CEP170P1 – Cep170-like protein in Homo sapiens

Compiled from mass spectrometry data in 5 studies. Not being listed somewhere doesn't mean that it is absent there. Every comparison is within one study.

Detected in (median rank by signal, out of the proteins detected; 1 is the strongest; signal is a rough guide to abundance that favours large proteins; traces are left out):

* cortical plate  #480 of 2600 (1 study)
* testis  #1200 of 2000 (1 study)
* ventricular zone  #1600 of 2600 (1 study)
* aortic smooth muscle cells  #3000 of 5300 (1 study)

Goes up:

* H9 human embryonic stem cells differentiating into induced neurons by NGN2 induction; day 8 vs day 0 of neuronal differentiation: 1.4x (n=2)
* H9 human embryonic stem cells differentiating into induced neurons by NGN2 induction; day 10 vs day 0 of neuronal differentiation: 1.5x (n=2)
* H9 human embryonic stem cells differentiating into induced neurons by NGN2 induction; day 12 vs day 0 of neuronal differentiation: 1.6x (n=2)

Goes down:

* formalin-fixed paraffin-embedded testis biopsies from men with azoospermia; Sertoli cell only syndrome vs obstructive azoospermia with normal spermatogenesis: 4.3x (n=9)
* formalin-fixed paraffin-embedded testis biopsies from men with azoospermia; Sertoli cell only syndrome vs hypospermatogenesis: 2.1x (n=9)

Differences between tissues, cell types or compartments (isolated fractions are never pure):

* microdissected layers of human developing neocortex; cortical plate vs ventricular zone: 4.9x higher (n=4, technical repeats)

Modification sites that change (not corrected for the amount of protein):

* T114 phosphorylation (Q96L14): washed blood platelets from healthy adult volunteers; CRP-XL (10 µg/ml, 5 min) vs resting: 2.2x higher (n=5)